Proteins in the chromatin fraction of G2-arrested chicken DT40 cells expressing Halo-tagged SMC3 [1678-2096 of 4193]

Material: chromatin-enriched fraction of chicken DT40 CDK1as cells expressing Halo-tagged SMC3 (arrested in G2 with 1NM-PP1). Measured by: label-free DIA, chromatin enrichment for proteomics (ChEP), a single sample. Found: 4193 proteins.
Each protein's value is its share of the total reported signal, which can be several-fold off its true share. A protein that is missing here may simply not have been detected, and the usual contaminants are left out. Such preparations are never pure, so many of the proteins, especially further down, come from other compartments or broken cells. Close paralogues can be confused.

gene	accession	protein	share (ppm)
CWC27	A0A8V0YLD5	Spliceosome-associated protein CWC27 homolog	74
NUP43	E1C370	Nucleoporin 43	74
PTPN11	Q90687	Tyrosine-protein phosphatase non-receptor type 11	74
THOP1	A0A8V1AES1	Thimet oligopeptidase	73
TAOK3	A0A3Q2TRY2	Serine/threonine-protein kinase TAO3	73
SAAL1	A0A8V1A1K4	Serum amyloid A like 1	73
ZMYND11	A0A8V1A5I4	Zinc finger MYND-type containing 11	73
RAVER2	A0A8V1A1T1	Ribonucleoprotein, PTB binding 2	73
YWHAG	Q5F3W6	14-3-3 protein gamma	73
HDLBP	A0A8V1A0C9	Vigilin	73
PCID2	A0A8V0YWC4	PCI domain-containing protein 2	73
TRIM24	A0A8V0YII6	Tripartite motif containing 24	73
A0A8V0X772	A0A8V0X772	General transcription factor IIH subunit 4	73
RBL1	A0A8V0ZZS3	RB transcriptional corepressor like 1	73
UBA7	A0A8V1AC19	E1 ubiquitin-activating enzyme	73
AGO1	A0A1D5PXD8	Argonaute 1, RISC catalytic component	73
HMG20A	Q5ZKF4	High mobility group protein 20A	73
AAMP	A0A8V0Z8Z5	Angio associated migratory cell protein	73
CTC1	A0A8V0ZR38	CST complex subunit CTC1	73
FOXK1	A0A8V0ZAU7	Forkhead box K1	73
NEK9	A0A8V0XKG0	non-specific serine/threonine protein kinase	73
MEMO1	A0A8V0XXE6	Protein MEMO1	72
GTF2I	A0A8V1ALY0	General transcription factor IIi	72
PYCR1	A0A1D5PKK0	Pyrroline-5-carboxylate reductase	72
RAC2	A0A8V0YHK2	Ras-related C3 botulinum toxin substrate 2 (rho family, small GTP binding protein Rac2)	72
CLASP1	A0A8V0ZK56	Cytoplasmic linker associated protein 1	72
POT1	P62597	Protection of telomeres protein 1	72
LOC107050177	A0A8V0X1U5	DR1 associated protein 1	72
NFS1	A0A8V0ZPZ9	cysteine desulfurase	72
AAAS	A0A8V1A1E1	Aladin WD repeat nucleoporin	71
NUDCD1	A0A8V0XVA3	NudC domain-containing protein 1	71
AKAP8L	A0A8V0XAX3	A-kinase anchoring protein 8 like	71
CACTIN	A0A8V1A7E7	Splicing factor Cactin	71
PHF12	A0A1D5PLW9	PHD finger protein 12	71
MCTS1	Q5ZI42	Malignant T-cell-amplified sequence 1	71
LSS	A0A8V0YMK4	Terpene cyclase/mutase family member	71
MPI	A0A1D5Q008	Mannose-6-phosphate isomerase	71
RAD23A	A0A8V0XK64	UV excision repair protein RAD23	71
XRN1	A0A8V0YLM3	5'-3' exoribonuclease 1	71
DNAJA1	A0A1L1RZR2	DnaJ homolog subfamily A member 1	71
FCHSD1	A0A3Q2UHN7	FCH and double SH3 domains 1	71
SMARCAD1	A0A8V0XPD1	SWI/SNF-related matrix-associated actin-dependent regulator of chromatin subfamily A containing DEAD/H box 1	71
ATP5O	A0A8V0Y9X9	ATP synthase subunit O, mitochondrial	71
RPP30	A0A8V0ZDG1	Ribonuclease P/MRP subunit p30	71
LDB1	O42252	LIM domain-binding protein 1	71
PCMT1	Q5F3N1	Protein-L-isoaspartate(D-aspartate) O-methyltransferase	71
RNF113B	A0A8V0ZLA4	Ring finger protein 113B	70
PHPT1	A0A8V1A8U1	14 kDa phosphohistidine phosphatase	70
ATM	A0A8V0XI18	non-specific serine/threonine protein kinase	70
LOC107050717	A0A8V0XAM1	Calumenin	70
NUP42	Q5ZI22	Nucleoporin NUP42	70
RCJMB04_19n18	Q5ZJ97	Uncharacterized protein KIAA1143 homolog	70
CHAMP1	A0A8V0YM97	Chromosome alignment maintaining phosphoprotein 1	70
YWHAB	Q5ZLQ6	14-3-3 protein beta/alpha	70
CDC7	A0A8V0ZU32	non-specific serine/threonine protein kinase	70
MED13	A0A8V1AC60	Mediator of RNA polymerase II transcription subunit 13	70
EXOSC3	A0A8V0Y2R0	Ribosomal RNA-processing protein 40	70
CYB5B	A0A8V0XSW8	Cytochrome b5 type B	70
POLE2	Q5ZKQ6	DNA polymerase epsilon subunit 2	70
ZGPAT	A0A8V1A871	Zinc finger CCCH-type with G patch domain-containing protein	70
CASP8AP2	A0A8V0XIV3	Caspase 8 associated protein 2	70
ERCC3	F1NZ23	General transcription and DNA repair factor IIH helicase subunit XPB	70
CWF19L2	A0A8V0XJ94	CWF19 like cell cycle control factor 2	70
DCAF4L2	A0A8V0ZMZ7	DDB1- and CUL4-associated factor 4	69
SHCBP1	A0A8V0ZUM9	SHC binding and spindle associated 1	69
EBF1	F1N9Q3	EBF transcription factor 1	69
NKAPL	Q5ZIJ3	NFKB activating protein like	69
REXO5	A0A8V0Z4K9	RNA exonuclease 5	69
PSMD10	F1P1R3	Proteasome 26S subunit, non-ATPase 10	69
CIAO1	A0A8V0ZD81	Probable cytosolic iron-sulfur protein assembly protein CIAO1	69
ZBTB7A	O93567	Zinc finger and BTB domain-containing protein 7A	69
ADSL	P21265	Adenylosuccinate lyase	69
RPS24	A0A8V0ZLU2	40S ribosomal protein S24	69
RSRP1	A0A8V0YT80	Arginine/serine-rich protein 1	69
CBX8	A0A8V1AIW2	Chromobox 8	68
SUN1	A0A8V0ZH50	Sad1 and UNC84 domain containing 1	68
TXNDC17	A0A8V1ABX0	Thioredoxin domain-containing protein	68
LSM4	A0A8V1AB52	U6 snRNA-associated Sm-like protein LSm4	68
ARID4A	A0A8V0Z0L9	AT-rich interaction domain 4A	68
CCDC71	A0A8V0ZSV6	Coiled-coil domain containing 71	68
DROSHA	A0A8V0YGC5	ribonuclease III	68
RPAP3	Q5ZKQ3	RNA polymerase II-associated protein 3	68
WDR77	A0A8V1AGY5	Methylosome protein WDR77	68
GSG2	425408_2	kinase haspin	68
MYLK2	A0A8V0YPY7	Myosin light chain kinase 2, skeletal/cardiac muscle	67
KIN	A0A8V0XK22	Kin17 DNA and RNA binding protein	67
LOC101750560	A0A8V0Y2F4	non-specific serine/threonine protein kinase	67
METTL14	Q5ZK35	N(6)-adenosine-methyltransferase non-catalytic subunit METTL14	67
LOC426355	R4GFG9	Myb/SANT-like DNA-binding domain-containing protein	67
MAP4	A0A8V1A3F3	Microtubule-associated protein	67
MED14	A0A8V0XAD1	Mediator of RNA polymerase II transcription subunit 14	67
EIF3K	A0A8V0Y9V5	Eukaryotic translation initiation factor 3 subunit K	67
PARK7	A0A8V0Z7U1	protein deglycase	67
PPP6R2	A0A8V0XL34	Protein phosphatase 6 regulatory subunit 2	67
IKBKAP	A0A8V0Y4F4	Elongator complex protein 1	67
CPSF7	A0A8V0Z5S4	Cleavage and polyadenylation specific factor 7	67
NFX1	A0A8V0XXS0	Nuclear transcription factor, X-box binding 1	67
FAM98A	Q5ZMB0	Family with sequence similarity 98 member A	67
RSBN1	A0A8V1AAX6	Round spermatid basic protein 1 like	67
DUS1L	A0A8V1AID9	tRNA-dihydrouridine(16/17) synthase	67
TUBB6	A0A8V0X9Y1	Tubulin beta chain	67
MLXIP	A0A8V0ZXJ9	MLX interacting protein	67
CDK5	A0A8V1A7M2	Cell division protein kinase 5	66
ACTR2	P53488	Actin-related protein 2	66
DDX49	A0A8V1A7P4	RNA helicase	66
SEC23A	Q5ZK03	Protein transport protein Sec23A	66
PMM2	A0A8V0Z0B1	Phosphomannomutase	66
DR1	Q5ZMV3	Protein Dr1	66
DNTTIP1	A0A8V0YU04	Deoxynucleotidyltransferase terminal-interacting protein 1	66
LOC107053919	A0A8V0YGZ0	C2H2-type domain-containing protein	66
TBCD	Q5ZI87	Tubulin-specific chaperone D	66
CDC25A	A0A8V1A896	M-phase inducer phosphatase	66
ARHGAP11B	A0A8V0ZDX3	Rho GTPase activating protein 11B	66
COG5	A0A8V0Y2F8	Conserved oligomeric Golgi complex subunit 5	66
UCHL3	A0A8V0X8W4	Ubiquitin carboxyl-terminal hydrolase	66
ZNF609	A0A8V0ZWE7	Zinc finger protein 609	66
JADE3	A0A8V0XGU2	Jade family PHD finger 3	66
COMMD6	A0A8V0X6G5	COMM domain-containing protein 6	66
ARPP19	Q5ZLY8	cAMP-regulated phosphoprotein 19	66
BIRC6	A0A8V0XP61	Baculoviral IAP repeat containing 6	66
NELFCD	Q5ZIQ8	Negative elongation factor complex member C/D	66
A0A8V0X4N2	A0A8V0X4N2	Eukaryotic translation initiation factor 3 subunit C N-terminal domain-containing protein	66
EIF5A2	Q07460	Eukaryotic translation initiation factor 5A-2	66
DPYSL2	Q90635	Dihydropyrimidinase-related protein 2	66
KIF20B	A0A8V0Z6D7	Kinesin family member 20B	65
SETD5	A0A8V0ZCR6	SET domain containing 5	65
C1orf52	A0A8V0ZLM2	C1orf52 homolog	65
SEC24C	A0A3Q2UGR5	SC24C protein	65
SPTBN1	A0A1D5PJY1	Spectrin beta chain	65
RAB18	Q5ZLG1	Ras-related protein Rab-18	65
WWP2	A0A8V0XT86	E3 ubiquitin-protein ligase	65
PSMB2	A0A8V0YQV8	Proteasome subunit beta	65
A0A8V0XGA7	A0A8V0XGA7	phenylalanine--tRNA ligase	65
SARS1	A0A8V1A7D7	serine--tRNA ligase	65
GIT1	A0A8V1ANE2	G protein-coupled receptor kinase interacting ArfGAP 1	65
REPS1	A0A8V0XJ00	RALBP1 associated Eps domain containing 1	65
LOC424014	A0A8V0YKG3	Methyltransferase type 11 domain-containing protein	65
CSRP1	P67966	Cysteine and glycine-rich protein 1	65
ADD1	A0A8V0YW97	Adducin 1	65
MED8	A0A8V0ZI63	Mediator of RNA polymerase II transcription subunit 8	65
SMUG1	A0A8V0ZWB7	Single-strand-selective monofunctional uracil-DNA glycosylase 1	65
ADRM1	A0A8V0ZSM5	Adhesion regulating molecule 1	65
MBNL3	A0A3Q2U027	Muscleblind like splicing regulator 3	65
GNE	A0A8V0YL47	Glucosamine (UDP-N-acetyl)-2-epimerase/N-acetylmannosamine kinase	65
ZCCHC8	A0A8V1A321	Zinc finger CCHC domain-containing protein 8	64
KANSL3	H9L0K6	KAT8 regulatory NSL complex subunit 3	64
MNAT1	A0A8V0Z5A4	CDK-activating kinase assembly factor MAT1	64
DNAJC2	A0A8V0Y6K2	DnaJ homolog subfamily C member 2	64
CENPH	Q90ZF9	Centromere protein H	64
PWWP2A	A0A8V0Y576	PWWP domain containing 2A	64
INTS4	A0A8V0XEA1	Integrator complex subunit 4	64
PLEKHA2	A0A8V0Z1B3	Pleckstrin homology domain containing A2	64
CCNA2	F1NJI2	Cyclin-A2	64
PUM1	Q2VB19	Pumilio homolog 1	64
NEK1	A0A8V0Y074	non-specific serine/threonine protein kinase	64
DLD	A0A8V0Y1C8	Dihydrolipoyl dehydrogenase	64
FKBP15	A0A8V1AII9	peptidylprolyl isomerase	64
COPS5	A0A8V0XG62	COP9 signalosome subunit 5	64
COPS2	E1C3U6	COP9 signalosome complex subunit 2	64
UFD1L	A0A8V0ZZT4	Ubiquitin fusion degradation 1 like (yeast)	64
DCTN2	A0A8V0ZTS5	Dynactin subunit 2	64
DDX55	Q5ZLN8	ATP-dependent RNA helicase DDX55	64
CDK5RAP2	A0A8V1AGH3	CDK5 regulatory subunit-associated protein 2	64
USE1	A0A8V1ADL5	Vesicle transport protein USE1	64
MAP2	A0A8V0YHA8	Microtubule-associated protein	64
VPS36	A0A8V0XGX8	Vacuolar protein-sorting-associated protein 36	64
CYLD	A0A8V0ZJC8	Ubiquitin carboxyl-terminal hydrolase CYLD	64
MVP	Q5ZMI4	Major vault protein	64
TADA1	A0A8V0YER6	Transcriptional adapter 1	64
RABGEF1	A0A8V1AP21	RAB guanine nucleotide exchange factor 1	64
COPS3	Q5ZJF1	COP9 signalosome complex subunit 3	64
PGP	F1NAX3	Glycerol-3-phosphate phosphatase	63
ACAA1	A0A8V1AB84	Acetyl-CoA acyltransferase 1	63
DCUN1D5	E1C9E9	Defective in cullin neddylation 1 domain containing 5	63
VRK3	A0A8V0Z9B7	Protein kinase domain-containing protein	63
SEPTIN7	A0A8V0Z8E7	Septin-7	63
CHD1L	A0A8V1A5B5	Chromodomain helicase DNA binding protein 1 like	63
CKAP2L	A0A8V0Z799	Cytoskeleton-associated protein 2 C-terminal domain-containing protein	63
A0A8V0XAG1	A0A8V0XAG1	GYF domain-containing protein	63
FANCA	A0A8V0XVX0	Fanconi anemia complementation group A	63
GNAI2	P50147	Guanine nucleotide-binding protein G(i) subunit alpha-2	63
TBL1X	A0A1D5PI14	Transducin beta like 1X-linked	63
METTL3	A0A8V0XKP3	mRNA m(6)A methyltransferase	63
TDRD3	Q5ZMS6	Tudor domain-containing protein 3	63
CCNK	A0A8V0Z286	Cyclin K	63
EAF2	Q5ZHP7	ELL-associated factor 2	63
ascc3	F1NTD6	Activating signal cointegrator 1 complex subunit 3	63
PRKD3	E1C6T4	Serine/threonine-protein kinase	63
GFPT1	A0A8V0Z9C7	glutamine--fructose-6-phosphate transaminase (isomerizing)	63
KNSTRN	A0A8V0ZVE3	Kinetochore-localized astrin/SPAG5 binding protein	63
DRG2	F1NIK3	Developmentally regulated GTP binding protein 2	63
LRBA	A0A8V0XM98	LPS responsive beige-like anchor protein	62
FAM103A1	A0A8V0YX33	Family with sequence similarity 103 member A1	62
NDUFA4	R4GGZ2	Cytochrome c oxidase subunit NDUFA4	62
HIRA	A0A8V0ZXF8	Protein HIRA	62
RPS21	A0A8V0ZC45	Ribosomal protein S21	62
POLR3B	A0A8V0Y347	DNA-directed RNA polymerase subunit beta	62
LOC107051250	A0A8V0Y245	Striatin 4	62
KAT2A	A0A8V0ZTT2	Histone acetyltransferase	62
PDCD6	F1NHD8	Programmed cell death 6	62
ZC3H8	A0A8V0Z4M0	Zinc finger CCCH-type containing 8	62
CAMK2D	Q5ZKI0	Calcium/calmodulin-dependent protein kinase type II delta chain	62
USP47	E1C1R4	Ubiquitin carboxyl-terminal hydrolase 47	62
ARMT1	A0A8V0XT60	Sugar phosphate phosphatase	62
SETDB1	A0A8V1AH56	SET domain bifurcated histone lysine methyltransferase 1	62
SHMT1	A0A8V0YWC0	Serine hydroxymethyltransferase	62
PATL1	A0A8V0ZKB8	Protein PAT1 homolog 1	62
LOC121108888	A0A8V0X6I3	Cytochrome c oxidase subunit 6B1	62
SPINZ	Q90WG1	Spindlin-Z	62
PRMT7	Q5ZIB9	Protein arginine N-methyltransferase 7	62
SPTAN1	A0A8V1AH25	Spectrin alpha, non-erythrocytic 1	62
BRMS1L	Q5ZLL9	Breast cancer metastasis-suppressor 1-like protein	62
H2AFY2	E1BR08	Core histone macro-H2A	61
SEC22B	Q5ZJW4	Vesicle-trafficking protein SEC22b	61
CBX4	O93482	Chromobox 4	61
CLSPN	A0A8V0YSE4	Claspin	61
NMRK2	A0A8V1A5Q1	Nicotinamide riboside kinase 2	61
TTC33	F1NB44	Tetratricopeptide repeat domain 33	61
FLAD1	A0A8V1AB50	FAD synthase	61
OARD1	A0A8V1ACI6	O-acyl-ADP-ribose deacylase 1	61
PPP2R5E	F1NLM6	Protein phosphatase 2 regulatory subunit B'epsilon	61
TBP	O13270	TATA-box-binding protein	61
TRMT2A	A0A8V0ZM48	tRNA (uracil(54)-C(5))-methyltransferase	61
SRP68	Q5ZJ33	Signal recognition particle subunit SRP68	61
CCDC47	A0A8V0ZLD8	PAT complex subunit CCDC47	61
PRDM2	A0A8V0Z9W2	PR/SET domain 2	61
UBE2Q1	A0A1D5NVE2	Ubiquitin conjugating enzyme E2 Q1	61
GRB2	A0A8V1APV6	Growth factor receptor bound protein 2	61
NEDD4L	A0A8V0Y4W4	HECT-type E3 ubiquitin transferase	61
ANAPC7	A0A8V1A932	Anaphase promoting complex subunit 7	61
CCDC97	A0A8V0XTD2	Coiled-coil domain containing 97	61
C1orf35	A0A1D5PYM3	Chromosome 1 open reading frame 35	61
COPS4	A0A8V0XKL6	COP9 signalosome complex subunit 4	61
AKAP9	A0A8V0XKR6	A-kinase anchoring protein 9	61
A0A8V0X667	A0A8V0X667	Uncharacterized protein	60
KIF15	A0A8V0Z5V9	Kinesin family member 15	60
NELFA	A0A8V0Z4C5	Negative elongation factor complex member A	60
MRPS5	A0A8V0YYB2	Small ribosomal subunit protein uS5m	60
AEBP2	A0A1D5PMP0	AE binding protein 2	60
ZRANB3	A0A8V0ZAH5	Zinc finger RANBP2-type containing 3	60
CUX1	A0A8V1AMZ7	Homeobox protein cut-like	60
TYMS	A0A8V0XB09	Thymidylate synthase	60
RAD50	A0A8V0YV55	RAD50 double strand break repair protein	60
FAM49B	A0A8V0XSR7	CYFIP related Rac1 interactor B	60
TPT1	P43347	Translationally-controlled tumor protein homolog	60
MZB1	A0A8V0XSZ9	Marginal zone B and B1 cell specific protein	60
ZNF276	F1NLX3	Zinc finger protein 276	60
HECTD3	A0A8V1AC51	HECT domain E3 ubiquitin protein ligase 3	60
ACD	A0A8V0ZPF2	Shelterin complex subunit TPP1/Est3 domain-containing protein	60
CLK1	A0A8V1A7H8	dual-specificity kinase	60
BID	Q8JGM8	BH3-interacting domain death agonist	60
RNPC3	A0A8V0ZU58	RNA-binding region-containing protein 3	60
ERP44	A0A8V0XZJ3	Endoplasmic reticulum protein 44	60
SRI	A0A8V0XPG3	Sorcin	60
RRAGA	A0A8V0YF42	Ras-related GTP-binding protein	60
PI4KA	A0A8V0ZYM1	1-phosphatidylinositol 4-kinase	60
HSD17B4	O42484	17-beta-hydroxysteroid dehydrogenase type IV	59
CTDP1	A0A8V0Y1D0	RNA polymerase II subunit A C-terminal domain phosphatase	59
PIN4	F1NCD7	Peptidyl-prolyl cis-trans isomerase	59
FKBP1A	A0A8V0YN09	peptidylprolyl isomerase	59
QRICH1	E1BTP9	Glutamine rich 1	59
PRDX6	A0A8V0YL25	Peroxiredoxin-6	59
PPME1	A0A8V0XFZ1	Protein phosphatase methylesterase 1	59
EVL	A0A8V0Z381	Ena/VASP-like protein	59
EIF3J	Q5ZKA4	Eukaryotic translation initiation factor 3 subunit J	59
CLPX	F1NA92	Caseinolytic mitochondrial matrix peptidase chaperone subunit	59
AGL	A0A8V0ZQ64	Glycogen debranching enzyme	59
DRG1	F1NX13	Developmentally regulated GTP binding protein 1	59
UBA3	A0A8V0ZJ11	NEDD8-activating enzyme E1 catalytic subunit	59
ESYT1	A0A8V1A0A0	Extended synaptotagmin 1	59
PAK2	E1BS97	non-specific serine/threonine protein kinase	59
RAP1B	Q5ZHX1	Ras-related protein Rap-1b	59
STARD4	A0A3Q2U505	StAR related lipid transfer domain containing 4	59
ACTR1A	A0A8V0Z7A0	Alpha-centractin	59
ODF2	Q5ZKK5	Outer dense fiber protein 2	59
DHODH	A0A8V0XXT5	Dihydroorotate dehydrogenase (quinone), mitochondrial	59
HSD17B12	A0A8V0ZBE0	3-ketoacyl-CoA reductase	59
BBX	A0A8V0XN45	BBX high mobility group box domain containing	59
UROD	A0A8V1AC82	Uroporphyrinogen decarboxylase	59
ZC3H3	A0A8V0Y2C5	Zinc finger CCCH-type containing 3	58
ZNHIT6	A0A8V0ZS18	Zinc finger HIT-type containing 6	58
DUSP23	A0A8V1AK42	Dual specificity phosphatase 23	58
PTPRE	A0A8V0XGV6	Protein tyrosine phosphatase receptor type E	58
MAP1S	A0A8V1AF10	Microtubule associated protein 1S	58
JCHAIN	E1BY93	Joining chain of multimeric IgA and IgM	58
HERPUD2	A0A8V0Z2H0	Homocysteine-responsive endoplasmic reticulum-resident ubiquitin-like domain member 2 protein	58
LOC107050492	A0A8V1AI83	glutathione transferase	58
AP2B1	A0A8V1ALB1	AP complex subunit beta	58
F2	A0A8V0ZY87	Prothrombin	58
SAP30	A0A8V0XEU3	Sin3A associated protein 30	58
TERF2IP	Q7T0L4	Telomeric repeat-binding factor 2-interacting protein 1	58
MCM3AP	A0A8V0YEE2	Minichromosome maintenance complex component 3 associated protein	58
GAS41	Q8UVS4	YEATS domain-containing protein 4	58
XPO6	A0A8V0Z5T8	Exportin 6	58
CXorf23	F1NKX9	BCLAF1 and THRAP3 family member 3	58
GSR	A0A8V0XZZ4	glutathione-disulfide reductase	58
TMED10	F1NA76	Transmembrane emp24 domain-containing protein 10	58
TWF2	A0A8V1ABZ0	Twinfilin actin binding protein 2	58
RHOT1	A0A8V1ADZ7	Mitochondrial Rho GTPase	58
C21orf59	Q5ZIK5	C21orf59 homolog	58
LARP1	A0A8V0Z015	La ribonucleoprotein 1, translational regulator	58
CCDC174	Q5ZIH9	Coiled-coil domain-containing protein 174	58
ACTR6	Q9DEE9	Actin-related protein 6	58
LOC121111906	A0A1D5P6B3	General transcription factor IIIC subunit 4	58
SNRPC	E1C6F0	U1 small nuclear ribonucleoprotein C	58
RUFY1	A0A8V0YJI6	RUN and FYVE domain containing 1	57
BANP	A0A8V0Y3J7	Protein BANP	57
GEMIN4	A0A8V1ANR2	Gem nuclear organelle associated protein 4	57
NUTF2	F1NLL4	Nuclear transport factor 2	57
CMSS1	A0A8V0XME5	Cms1 ribosomal small subunit homolog (yeast)	57
SEPTIN6	A0A8V0YPA2	Septin	57
NBAS	A0A8V0XHP1	NBAS subunit of NRZ tethering complex	57
KDM4C	A0A8V0YA59	[histone H3]-trimethyl-L-lysine(9) demethylase	57
MORF4L2	A0A8V0ZJ53	Mortality factor 4 like 2	57
EIF2B4	A0A8V0Y022	Translation initiation factor eIF-2B subunit delta	57
TMCO6	A0A8V0YC30	Transmembrane and coiled-coil domains 6	57
CEP131	A0A8V1ADG7	Centrosomal protein 131	57
SNF8	E1BZH7	Vacuolar-sorting protein SNF8	57
SLC25A3	A0A8V0Y9K6	Solute carrier family 25 member 3	57
E2F4	Q5ZJU1	E2F transcription factor 4	57
C4	A0A8V0X8J3	Complement 4	57
EIF2A	Q5ZKC1	Eukaryotic translation initiation factor 2A	57
MOB1A	A0A8V0ZFL4	MOB kinase activator 1A	57
ZZEF1	A0A8V1AB20	Zinc finger ZZ-type and EF-hand domain containing 1	57
POC5	A0A8V0Y2K8	Centrosomal protein POC5	57
NCBP3	Q5ZM19	Nuclear cap-binding protein subunit 3	57
KNL1	A0A8V0ZUL4	Kinetochore scaffold 1	56
ZNF654	A0A8V0XXG7	Zinc finger protein 654	56
CCDC71L	A0A8V0Y0Z1	Coiled-coil domain containing 71 like	56
GPSM1	A0A8V1AHY6	G protein signaling modulator 1	56
RDH11	E1BTL3	NADP-retinol dehydrogenase	56
SEC16A	A0A8V1A7G0	Protein transport protein sec16	56
PDCD5	A0A8V1A468	Programmed cell death 5	56
MRPL53	A0A1D5PKK3	Large ribosomal subunit protein mL53	56
C7orf50	A0A8V0ZVT9	Chromosome 7 open reading frame 50	56
EIF2D	A0A8V1A2B9	Eukaryotic translation initiation factor 2D	56
PSMD6	A0A8V0Z6E1	26S proteasome non-ATPase regulatory subunit 6	56
SMN	A0A8V0Y204	Survival of motor neuron	56
RPA2	A0A8V0YNM4	Replication factor A protein 2	56
RAB5C	Q98932	Ras-related protein Rab-5C	56
A0A8V1A944	A0A8V1A944	Translation elongation factor EFTs/EF1B dimerisation domain-containing protein	56
RAD51C	A0A8V1AFE5	DNA repair protein RAD51 homolog 3	56
SMG1	E1BW33	non-specific serine/threonine protein kinase	56
MAPK14	A0A1D5PIQ5	mitogen-activated protein kinase	56
ELF1	A0A8V0XCD1	E74 like ETS transcription factor 1	56
SENP1	A0A8V1A2A9	SUMO specific peptidase 1	56
AKAP1	A0A8V1AP17	A-kinase anchoring protein 1	56
DGCR14	A0A8V0ZV89	DiGeorge syndrome critical region 14	56
RERE	A0A8V0Z1Z4	Arginine-glutamic acid dipeptide repeats	56
CUL4B	A0A8V0YLW8	Cullin 4B	56
ANAPC1	A0A8V0ZB40	Anaphase promoting complex subunit 1	56
CBFA2T2	A0A8V0ZGH2	CBFA2/RUNX1 partner transcriptional co-repressor 2	56
PELO	H9L2N7	Protein pelota homolog	56
LSM12	Q5ZML5	Protein LSM12	55
PITPNB	A0A8V0ZNT8	Phosphatidylinositol transfer protein beta isoform	55
LPXN	A0A3Q3AMV2	Leupaxin	55
CCDC84	A0A8V1A095	Centrosomal AT-AC splicing factor	55
GNA13	A0A1D5PQE8	G protein subunit alpha 13	55
AHSA2	E1BSW0	AHA1, activator of heat shock 90kDa 2 (yeast)	55
PRDX4	A0A8V0XCV1	thioredoxin-dependent peroxiredoxin	55
ZZZ3	F1NID3	Zinc finger ZZ-type containing 3	55
LYSMD2	E1C5Q2	LysM and putative peptidoglycan-binding domain-containing protein 2	55
AMOTL2	A0A8V0ZZ65	Angiomotin like 2	55
MORC4	A0A8V0YQ55	MORC family CW-type zinc finger 4	55
LARS	A0A8V0Z3U7	leucine--tRNA ligase	55
TMEM214	A0A8V0XVN2	Transmembrane protein 214	55
SLC27A4	A0A8V1ABS5	long-chain-fatty-acid--CoA ligase	55
LOC101749138	A0A8V1A2Z5	C2H2-type domain-containing protein	55
SALL4	Q5F3B8	Spalt like transcription factor 4	55
INTS11	Q5ZIH0	Integrator complex subunit 11	55
CENPS	E1BSW7	Centromere protein S	55
ATAD2B	A0A1D5PXZ4	ATPase family AAA domain containing 2B	55
CD79B	Q8AV16	B-cell antigen receptor complex-associated protein beta chain	55
DNAJC13	A0A8V0ZEQ5	DnaJ heat shock protein family (Hsp40) member C13	55
ATAD5	A0A8V1ADY7	ATPase family, AAA domain containing 5	55
DDB2	Q5ZJL7	DNA damage-binding protein 2	55
EIF3E	A0A1D5PIX9	Eukaryotic translation initiation factor 3 subunit E	55
MRPL37	Q5ZI69	Large ribosomal subunit protein mL37	55
TDP1	A0A8V0YVD4	Tyrosyl-DNA phosphodiesterase 1	55
SEC24D	A0A8V0XSA6	SEC24 homolog D, COPII coat complex component	55
FAM207A	A0A8V0YQL3	Family with sequence similarity 207 member A	54
THUMPD3	A0A1L1RRY6	THUMP domain containing 3	54
RNGTT	A0A1D5NU93	mRNA-capping enzyme	54
NUDCD2	A0A8V0Y779	NudC domain containing 2	54
AK1	P05081	Adenylate kinase isoenzyme 1	54
SPC25	A0A8V0ZXG0	Kinetochore protein SPC25	54
Kifbp	Q5ZIL9	KIF-binding protein	54
TIA1	A0A8V0Z7W1	TIA1 cytotoxic granule associated RNA binding protein	54
ATP6V1A	Q90647	V-type proton ATPase catalytic subunit A	54
A0A8V0WZD0	A0A8V0WZD0	GDP-D-glucose phosphorylase 1	54
CBX1	A0A8V0ZR83	Chromobox 1	54
SH2D2A	A0A8V1A3U3	SH2 domain containing 2A	54
RTEL1	A0A8V0ZVY2	Regulator of telomere elongation helicase 1	54
DNAJC10	A0A8V0ZPK3	DnaJ homolog subfamily C member 10	54
PTMA	A0A1D5PPP9	Uncharacterized protein	54
PREP	A0A8V0YJW4	Prolyl endopeptidase	54
AP3B1	A0A8V0YIV3	AP-3 complex subunit beta	54
LYPLA1	A0A1D5P263	Acyl-protein thioesterase 1	54
RESF1	A0A8V0YH21	Retroelement silencing factor 1	54
SCCPDH	A0A8V0XZS5	Saccharopine dehydrogenase-like oxidoreductase	54
AEN	A0A8V0YMC8	Exonuclease domain-containing protein	54
TAF3	F1NZW0	TATA-box binding protein associated factor 3	54
SLK	E1BQV7	non-specific serine/threonine protein kinase	54
LOC100858869	A0A8V0X758	Uncharacterized protein	54
TGS1	A0A8V0XK79	Trimethylguanosine synthase	54
STAU2	A0A8V0XED3	Double-stranded RNA-binding protein Staufen homolog 2	54
CSNK1D	A0A8V1AFH3	non-specific serine/threonine protein kinase	54
POLH	Q5ZIW9	DNA polymerase eta	54
BCCIP	E1BUA8	Protein BCCIP homolog	54
MOB3A	A0A1D5PZY9	MOB kinase activator 3A	54
PHF20	A0A8V0ZTD9	PHD finger protein 20	54
RNF220	A0A8V1A233	Ring finger protein 220	53
ARNT	A0A8V1AFH5	Aryl hydrocarbon receptor nuclear translocator	53
TUBB1	A0A8V0YV89	Tubulin beta chain	53
XYLB	A0A8V1A9R9	Xylulose kinase	53
FAM21C	A0A8V0ZGB1	Family with sequence similarity 21 member C	53
TTC1	A0A8V0Y9P6	Tetratricopeptide repeat domain 1	53
MAPK3	A0A8V1A4Q4	Mitogen-activated protein kinase 1	53
PKN2	E1BYS6	protein kinase C	53